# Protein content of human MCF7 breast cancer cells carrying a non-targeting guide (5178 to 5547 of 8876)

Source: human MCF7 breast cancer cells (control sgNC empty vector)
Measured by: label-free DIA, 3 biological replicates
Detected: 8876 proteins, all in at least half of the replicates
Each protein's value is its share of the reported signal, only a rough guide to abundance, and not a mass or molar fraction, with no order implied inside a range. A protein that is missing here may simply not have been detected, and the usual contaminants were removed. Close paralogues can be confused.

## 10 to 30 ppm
Uncharacterized protein (A0A4D5RA83); Tyrosine-protein kinase ABL2 (ABL2); Actin-binding LIM protein 1 (ABLIM1); Ankyrin repeat and BTB/POZ domain-containing protein 2 (ABTB2); Short-chain specific acyl-CoA dehydrogenase, mitochondrial (ACADS); Actin maturation protease (ACTMAP); Arf-GAP with GTPase, ANK repeat and PH domain-containing protein 2 (AGAP2); Protein argonaute-3 (AGO3); Transcription factor Gibbin (AHDC1); Aryl hydrocarbon receptor (AHR); A-kinase anchor protein 10, mitochondrial (AKAP10); A-kinase anchor protein 11 (AKAP11); A-kinase anchor protein 12 (AKAP12); Alpha-1,3/1,6-mannosyltransferase ALG2 (ALG2); Anaphase-promoting complex subunit 16 (ANAPC16); Ankyrin repeat and LEM domain-containing protein 2 (ANKLE2); Ankyrin repeat and MYND domain-containing protein 2 (ANKMY2); Ankyrin repeat domain-containing protein 50 (ANKRD50); AP-4 complex subunit sigma-1 (AP4S1); Gamma-secretase subunit APH-1A (APH1A); Rho guanine nucleotide exchange factor 12 (ARHGEF12); E3 ubiquitin-protein ligase ARIH2 (ARIH2); ADP-ribosylation factor-like protein 2-binding protein (ARL2BP); ADP-ribosylation factor-like protein 6-interacting protein 6 (ARL6IP6); Aryl hydrocarbon receptor nuclear translocator (ARNT).
Arf-GAP with SH3 domain, ANK repeat and PH domain-containing protein 2 (ASAP2); Autophagy-related protein 101 (ATG101); Copper transport protein ATOX1 (ATOX1); ATPase inhibitor, mitochondrial (ATP5IF1); All-trans retinoic acid-induced differentiation factor (ATRAID); Attractin (ATRN); Ubiquitin carboxyl-terminal hydrolase BAP1 (BAP1); B-cell lymphoma 3 protein (BCL3); BCL-6 corepressor-like protein 1 (BCORL1); Dehydrogenase/reductase SDR family member 6 (BDH2); BICD family-like cargo adapter 2 (BICDL2); Baculoviral IAP repeat-containing protein 5 (BIRC5); BLOC-1-related complex subunit 5 (BORCS5); BLOC-1-related complex subunit 6 (BORCS6); Serine/threonine-protein kinase B-raf (BRAF); Bone marrow stromal antigen 2 (BST2); Ester hydrolase C11orf54 (C11orf54); UPF0711 protein C18orf21 (C18orf21); Phospholipid transfer protein C2CD2L (C2CD2L); Uncharacterized protein C6orf132 (C6orf132); Caspase activity and apoptosis inhibitor 1 (CAAP1); Calcineurin-binding protein cabin-1 (CABIN1); Calcium-binding and coiled-coil domain-containing protein 1 (CALCOCO1); Calmodulin-regulated spectrin-associated protein 2 (CAMSAP2); F-actin-capping protein subunit alpha-2 (CAPZA2).
Caveolin-1 (CAV1); Caveolae-associated protein 1 (CAVIN1); Protein CBFA2T2 (CBFA2T2); Coiled-coil domain-containing protein 174 (CCDC174); Coiled-coil domain-containing protein 186 (CCDC186); Coiled-coil domain-containing protein 91 (CCDC91); CD109 antigen (CD109); Cyclin-dependent kinase 16 (CDK16); Cyclin-dependent kinase 18 (CDK18); Cyclin-dependent kinase inhibitor 1B (CDKN1B); Centromere protein O (CENPO); Centrosomal protein of 170 kDa (CEP170); Centrin-3 (CETN3); Coiled-coil-helix-coiled-coil-helix domain-containing protein 10, mitochondrial (CHCHD10); Inhibitor of nuclear factor kappa-B kinase subunit alpha (CHUK); Cytosolic iron-sulfur assembly component 2B (CIAO2B); Corepressor interacting with RBPJ 1 (CIR1); H(+)/Cl(-) exchange transporter 7 (CLCN7); Dual specificity protein kinase CLK4 (CLK4); Cap-specific mRNA (nucleoside-2'-O-)-methyltransferase 2 (CMTR2); Ubiquinone biosynthesis O-methyltransferase, mitochondrial (COQ3); Heme A synthase COX15 (COX15); CREB-regulated transcription coactivator 1 (CRTC1); Triacylglycerol hydrolase DDHD2 (DDHD2); Differentially expressed in FDCP 6 homolog (DEF6).
Diacylglycerol kinase eta (DGKH); Putative pre-mRNA-splicing factor ATP-dependent RNA helicase DHX32 (DHX32); Probable ATP-dependent RNA helicase DHX35 (DHX35); Dynein axonemal assembly factor 10 (DNAAF10); DnaJ homolog subfamily C member 14 (DNAJC14); DnaJ homolog subfamily C member 21 (DNAJC21); Protein DPCD (DPCD); tRNA-dihydrouridine(20) synthase [NAD(P)+]-like (DUS2); Decapping and exoribonuclease protein (DXO); Protein-lysine N-methyltransferase EEF2KMT (EEF2KMT); Protein EFR3 homolog A (EFR3A); Epidermal growth factor-like protein 7 (EGFL7); Early growth response protein 3 (EGR3); Elongator complex protein 4 (ELP4); Cytosolic endo-beta-N-acetylglucosaminidase (ENGASE); Band 4.1-like protein 2 (EPB41L2); Epsin-1 (EPN1); Epidermal growth factor receptor kinase substrate 8 (EPS8); N-acetyltransferase ESCO1 (ESCO1); Ethanolamine kinase 2 (ETNK2); 40-kDa huntingtin-associated protein (F8A1); Protein NOXP20 (FAM114A1); Constitutive coactivator of PPAR-gamma-like protein 2 (FAM120C); Soluble lamin-associated protein of 75 kDa (FAM169A); Protein FAM76B (FAM76B).
Protein FAM83D (FAM83D); FAST kinase domain-containing protein 2, mitochondrial (FASTKD2); FAST kinase domain-containing protein 3, mitochondrial (FASTKD3); F-box/LRR-repeat protein 12 (FBXL12); F-box/LRR-repeat protein 19 (FBXL19); F-box only protein 2 (FBXO2); F-box only protein 38 (FBXO38); F-box/WD repeat-containing protein 8 (FBXW8); FIGNL1-interacting regulator of recombination and mitosis (FIRRM); Flt3-interacting zinc finger protein 1 (FIZ1); Formin-like protein 2 (FMNL2); Fibronectin type-III domain-containing protein 3A (FNDC3A); Hepatocyte nuclear factor 3-alpha (FOXA1); Folylpolyglutamate synthase, mitochondrial (FPGS); FERM domain-containing protein 6 (FRMD6); FUN14 domain-containing protein 2 (FUNDC2); FYVE and coiled-coil domain-containing protein 1 (FYCO1); Polypeptide N-acetylgalactosaminyltransferase 11 (GALNT11); Ganglioside-induced differentiation-associated protein 2 (GDAP2); Gem-associated protein 7 (GEMIN7); Guided entry of tail-anchored proteins factor 1 (GET1); Glucose-fructose oxidoreductase domain-containing protein 1 (GFOD1); GH3 domain-containing protein (GHDC); Glucose-induced degradation protein 8 homolog (GID8); GRB10-interacting GYF protein 1 (GIGYF1).
D-glucuronyl C5-epimerase (GLCE); Geminin (GMNN); Guanine nucleotide-binding protein-like 3-like protein (GNL3L); G patch domain-containing protein 2 (GPATCH2); PTB domain-containing engulfment adapter protein 1 (GULP1); Glucoside xylosyltransferase 1 (GXYLT1); Histone H2A type 1-D (H2AC7); GDH/6PGL endoplasmic bifunctional protein (H6PD); Zinc finger protein 40 (HIVEP1); HMG domain-containing protein 4 (HMGXB4); BLOC-2 complex member HPS3 (HPS3); Heat shock 70 kDa protein 12A (HSPA12A); Heat shock 70 kDa protein 13 (HSPA13); Hyccin 2 (HYCC2); Little elongation complex subunit 1 (ICE1); Interferon-related developmental regulator 1 (IFRD1); Intraflagellar transport protein 74 homolog (IFT74); Intraflagellar transport protein 81 homolog (IFT81); Insulin-like growth factor 1 receptor (IGF1R); Insulin-like growth factor-binding protein 2 (IGFBP2); Inhibitor of nuclear factor kappa-B kinase subunit beta (IKBKB); Inner centromere protein (INCENP); Inosine triphosphate pyrophosphatase (ITPA); Inositol 1,4,5-trisphosphate-gated calcium channel ITPR1 (ITPR1); Kelch repeat and BTB domain-containing protein 4 (KBTBD4).
ER lumen protein-retaining receptor 2 (KDELR2); ER lumen protein-retaining receptor 3 (KDELR3); Lysine-specific demethylase 4A (KDM4A); Acrosomal protein KIAA1210 (KIAA1210); Kinesin-like protein KIF1B (KIF1B); Histone-lysine N-methyltransferase KMT5C (KMT5C); Small kinetochore-associated protein (KNSTRN); Protein KTI12 homolog (KTI12); Ragulator complex protein LAMTOR3 (LAMTOR3); Leucine--tRNA ligase, mitochondrial (LARS2); Leukocyte receptor cluster member 1 (LENG1); Lipase maturation factor 1 (LMF1); LIM domain only protein 7 (LMO7); Lysophospholipid acyltransferase LPCAT4 (LPCAT4); Leucine-rich repeat flightless-interacting protein 2 (LRRFIP2); Leucine zipper transcription factor-like protein 1 (LZTFL1); Macrophage immunometabolism regulator (MACIR); MAD2L1-binding protein (MAD2L1BP); Melanoma-associated antigen D1 (MAGED1); Membrane-associated guanylate kinase, WW and PDZ domain-containing protein 3 (MAGI3); Mannosyl-oligosaccharide 1,2-alpha-mannosidase IB (MAN1A2); MAU2 chromatid cohesion factor homolog (MAU2); Methyl-CpG-binding domain protein 4 (MBD4); Colorectal mutant cancer protein (MCC); Mediator of RNA polymerase II transcription subunit 21 (MED21).
Mediator of RNA polymerase II transcription subunit 27 (MED27); E3 ubiquitin-protein ligase MIB1 (MIB1); Mixed lineage kinase domain-like protein (MLKL); Mortality factor 4-like protein 1 (MORF4L1); Myelin protein zero-like protein 3 (MPZL3); Large ribosomal subunit protein mL40 (MRPL40); Large ribosomal subunit protein mL42 (MRPL42); DNA mismatch repair protein Msh3 (MSH3); Mitochondrial amidoxime-reducing component 1 (MTARC1); Transcription termination factor 3, mitochondrial (MTERF3); Mitochondrial fission regulator 1 (MTFR1); Mitochondrial fission regulator 2 (MTFR2); Translation initiation factor IF-3, mitochondrial (MTIF3); Mitochondrial nucleoid-associated protein 1 (MTNAP1); 5-taurinomethyluridine-[tRNA] synthase subunit MTO1, mitochondrial (MTO1); Unconventional myosin-XIX (MYO19); Nucleus accumbens-associated protein 2 (NACC2); Beta-soluble NSF attachment protein (NAPB); Condensin-2 complex subunit D3 (NCAPD3); Condensin-2 complex subunit G2 (NCAPG2); Nuclear receptor coactivator 6 (NCOA6); NADH dehydrogenase [ubiquinone] flavoprotein 3, mitochondrial (NDUFV3); Serine/threonine-protein kinase Nek7 (NEK7); Nuclear factor related to kappa-B-binding protein (NFRKB); Nucleoside diphosphate kinase 3 (NME3).
Nucleoside diphosphate kinase homolog 7 (NME7); NOP protein chaperone 1 (NOPCHAP1); Nuclear receptor subfamily 2 group C member 2 (NR2C2); Kinetochore-associated protein NSL1 homolog (NSL1); Non-structural maintenance of chromosomes element 4 homolog A (NSMCE4A); Uridine diphosphate glucose pyrophosphatase NUDT14 (NUDT14); Diphosphoinositol polyphosphate phosphohydrolase NUDT4B (NUDT4B); FMR1-interacting protein NUFIP1 (NUFIP1); Nucleoporin p58/p45 (NUP58); 2'-5'-oligoadenylate synthase 2 (OAS2); Origin recognition complex subunit 1 (ORC1); ORM1-like protein 2 (ORMDL2); Inactive ubiquitin thioesterase OTULINL (OTULINL); Poly(A) polymerase gamma (PAPOLG); Protein mono-ADP-ribosyltransferase PARP4 (PARP4); Alpha-parvin (PARVA); InaD-like protein (PATJ); PCNA-associated factor (PCLAF); PDZ and LIM domain protein 2 (PDLIM2); All trans-polyprenyl-diphosphate synthase PDSS2 (PDSS2); 6-phosphofructo-2-kinase/fructose-2,6-bisphosphatase 3 (PFKFB3); Post-GPI attachment to proteins factor 6 (PGAP6); PHD finger protein 1 (PHF1); PHD finger protein 20-like protein 1 (PHF20L1); E3 SUMO-protein ligase PIAS2 (PIAS2).
PRKCA-binding protein (PICK1); GPI alpha-1,4-mannosyltransferase I, catalytic subunit (PIGM); GPI ethanolamine phosphate transferase 1 (PIGN); Phosphatidylinositol 4-phosphate 3-kinase C2 domain-containing subunit beta (PIK3C2B); Membrane-associated phosphatidylinositol transfer protein 1 (PITPNM1); Perilipin-2 (PLIN2); Phosphomannomutase 1 (PMM1); GDP-fucose protein O-fucosyltransferase 2 (POFUT2); Protein O-glucosyltransferase 2 (POGLUT2); Suppressor of SWI4 1 homolog (PPAN); E3 ubiquitin-protein ligase PPP1R11 (PPP1R11); Serine/threonine-protein phosphatase 2A 56 kDa regulatory subunit alpha isoform (PPP2R5A); Serine/threonine-protein phosphatase 6 regulatory subunit 2 (PPP6R2); Melanoma antigen preferentially expressed in tumors (PRAME); Protein arginine N-methyltransferase 7 (PRMT7); Pre-mRNA-processing factor 39 (PRPF39); Proline/serine-rich coiled-coil protein 1 (PSRC1); Phosphatidylserine synthase 1 (PTDSS1); Receptor-type tyrosine-protein phosphatase alpha (PTPRA); Receptor-type tyrosine-protein phosphatase S (PTPRS); Peptidyl-tRNA hydrolase (PTRH1); Putative peptidyl-tRNA hydrolase PTRHD1 (PTRHD1); RcCTAGE5 (Q2VIL8); R3H domain-containing protein 1 (R3HDM1); R3H domain-containing protein 4 (R3HDM4).
Ras-related protein Rab-22A (RAB22A); Ras-related protein Rab-2B (RAB2B); Ras-related protein Rab-30 (RAB30); Ras-related C3 botulinum toxin substrate 3 (RAC3); Retinoic acid-induced protein 1 (RAI1); Ral GTPase-activating protein subunit alpha-1 (RALGAPA1); Proto-oncogene tyrosine-protein kinase receptor Ret (RET); Man(5)GlcNAc(2)-PP-dolichol translocation protein RFT1 (RFT1); Regulator of G-protein signaling 10 (RGS10); Rapamycin-insensitive companion of mTOR (RICTOR); RAD50-interacting protein 1 (RINT1); E3 ubiquitin-protein transferase RMND5A (RMND5A); E3 ubiquitin-protein ligase RNF181 (RNF181); RNA-binding region-containing protein 3 (RNPC3); Protein XRP2 (RP2); Retinitis pigmentosa 9 protein (RP9); Ras-related GTP-binding protein C (RRAGC); NAD(P)H oxidoreductase RTN4IP1, mitochondrial (RTN4IP1); RWD domain-containing protein 4 (RWDD4); Retinoic acid receptor RXR-alpha (RXRA); Protein S100-A9 (S100A9); Protein Smaug homolog 2 (SAMD4B); Syndecan-1 (SDC1); Serpin B9 (SERPINB9); Vesicle transport protein SFT2B (SFT2D2).
SH3 domain-containing kinase-binding protein 1 (SH3KBP1); SIN3-HDAC complex-associated factor (SINHCAF); Signal-induced proliferation-associated protein 1 (SIPA1); NAD-dependent protein deacylase sirtuin-5, mitochondrial (SIRT5); Solute carrier family 15 member 4 (SLC15A4); Monocarboxylate transporter 1 (SLC16A1); Mitochondrial adenyl nucleotide antiporter SLC25A25 (SLC25A25); UDP-galactose translocator (SLC35A2); Zinc transporter ZIP11 (SLC39A11); Large neutral amino acids transporter small subunit 4 (SLC43A2); Pre-mRNA-splicing factor SLU7 (SLU7); Structural maintenance of chromosomes protein 6 (SMC6); Sphingomyelin phosphodiesterase (SMPD1); Cyclic GMP-AMP phosphodiesterase SMPDL3A (SMPDL3A); Sterol O-acyltransferase 1 (SOAT1); Son of sevenless homolog 1 (SOS1); Nuclear autoantigen Sp-100 (SP100); Spartin (SPART); Spermatogenesis-associated serine-rich protein 2 (SPATS2); SAM pointed domain-containing Ets transcription factor (SPDEF); SLIT-ROBO Rho GTPase-activating protein 1 (SRGAP1); Stromal interaction molecule 1 (STIM1); Striatin-interacting protein 1 (STRIP1); Sushi domain-containing protein 2 (SUSD2); Tyrosine-protein kinase SYK (SYK).
Synaptojanin-2 (SYNJ2); Synaptotagmin-like protein 4 (SYTL4); Transcription initiation factor TFIID subunit 10 (TAF10); Transcription initiation factor TFIID subunit 12 (TAF12); Transcription initiation factor TFIID subunit 2 (TAF2); TAF6-like RNA polymerase II p300/CBP-associated factor-associated factor 65 kDa subunit 6L (TAF6L); tRNA (guanosine(18)-2'-O)-methyltransferase TARBP1 (TARBP1); Tubulin-specific chaperone E (TBCE); T-box transcription factor TBX2 (TBX2); Transcription elongation factor A protein 2 (TCEA2); V-type proton ATPase 116 kDa subunit a 3 (TCIRG1); Methylcytosine dioxygenase TET2 (TET2); Dimethyladenosine transferase 1, mitochondrial (TFB1M); Trefoil factor 3 (TFF3); Transforming growth factor-beta receptor-associated protein 1 (TGFBRAP1); Acyl-coenzyme A thioesterase THEM4 (THEM4); Probable tRNA(His) guanylyltransferase (THG1L); TLC domain-containing protein 4 (TLCD4); Transmembrane and coiled-coil domains protein 1 (TMCC1); Transmembrane protein 131 (TMEM131); Transmembrane protein 132A (TMEM132A); Transmembrane protein 177 (TMEM177); Transmembrane protein 185B (TMEM185B); Transmembrane protein 223 (TMEM223); Transmembrane protein 231 (TMEM231).
Transmembrane protein 248 (TMEM248); Cell cycle control protein 50A (TMEM30A); Transmembrane protein 59 (TMEM59); Protein Tob1 (TOB1); Torsin-1B (TOR1B); EKC/KEOPS complex subunit TP53RK (TP53RK); Trafficking protein particle complex subunit 2 (TRAPPC2/TRAPPC2B); Trafficking protein particle complex subunit 6A (TRAPPC6A); E3 ubiquitin-protein ligase TRIM32 (TRIM32); E3 ubiquitin-protein ligase TRIM36 (TRIM36); Pseudouridylate synthase TRUB2, mitochondrial (TRUB2); Tuberin (TSC2); tRNA-splicing endonuclease subunit Sen2 (TSEN2); Tetraspanin-6 (TSPAN6); Tetratricopeptide repeat protein 9A (TTC9); Transcription termination factor 1 (TTF1); Gamma-tubulin complex component 4 (TUBGCP4); tRNA wybutosine-synthesizing protein 5 (TYW5); Ubiquitin-conjugating enzyme E2 variant 3 (UEVLD); Protein unc-119 homolog A (UNC119); Upstream stimulatory factor 2 (USF2); Ubiquitin carboxyl-terminal hydrolase 19 (USP19); Ubiquitin carboxyl-terminal hydrolase 4 (USP4); Ubiquitin carboxyl-terminal hydrolase 42 (USP42); Vesicle-associated membrane protein 3 (VAMP3).
Vam6/Vps39-like protein (VPS39); WW domain-containing adapter protein with coiled-coil (WAC); WD repeat-containing protein 20 (WDR20); WD repeat-containing protein 35 (WDR35); WD and tetratricopeptide repeats protein 1 (WDTC1); WW domain-containing oxidoreductase (WWOX); Zinc finger and BTB domain-containing protein 9 (ZBTB9); Zinc finger CCCH domain-containing protein 6 (ZC3H6); rRNA N(6)-adenosine-methyltransferase ZCCHC4 (ZCCHC4); Zinc finger CCHC domain-containing protein 9 (ZCCHC9); Palmitoyltransferase ZDHHC3 (ZDHHC3); AN1-type zinc finger protein 3 (ZFAND3); Zinc finger FYVE domain-containing protein 16 (ZFYVE16); Zinc finger protein 511 (ZNF511); Zinc finger protein 574 (ZNF574); Zinc finger protein 629 (ZNF629); Zinc finger protein 724 (ZNF724); Zinc finger protein 829 (ZNF829); Zinc finger and SCAN domain-containing protein 25 (ZSCAN25); Protein zwilch homolog (ZWILCH).